**PC 19:0_18:2**

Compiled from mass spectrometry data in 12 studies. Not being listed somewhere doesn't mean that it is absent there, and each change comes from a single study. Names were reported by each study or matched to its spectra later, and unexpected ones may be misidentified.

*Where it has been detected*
- liver (Mus musculus) | 4 studies
- blood plasma (Homo sapiens) | 2 studies
- ear skin (Mus musculus) | 2 studies
- left ventricle (Homo sapiens) | 1 study
- adrenal gland (Mus musculus) | 1 study
- brown adipose tissue (Mus musculus) | 1 study
- kidney (Mus musculus) | 1 study
- skeletal muscle (Mus musculus) | 1 study
- small intestine (Mus musculus) | 1 study
- white adipose tissue (Mus musculus) | 1 study
- adipose tissue (Mus musculus) | 1 study
- blood plasma (Mus musculus) | 1 study
- heart (Mus musculus) | 1 study
- blood plasma (Rattus norvegicus) | 1 study

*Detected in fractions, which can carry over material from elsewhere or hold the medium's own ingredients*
- skeletal muscle, mitochondria (Mus musculus) | 1 study

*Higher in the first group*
- Spade vs wild type at 10 weeks — ear skin of mice at 10 weeks of age — 1.7× (n=3)
- Fads2 knockout vs wild type — kidney of 8-10 week old male C57BL/6J mice — 1.7× (n=3)
- Fads2 knockout vs wild type — liver of 8-10 week old male C57BL/6J mice — 1.8× (n=3)
- Fads2 knockout vs wild type — skeletal muscle of 8-10 week old male C57BL/6J mice — 2.6× (n=3)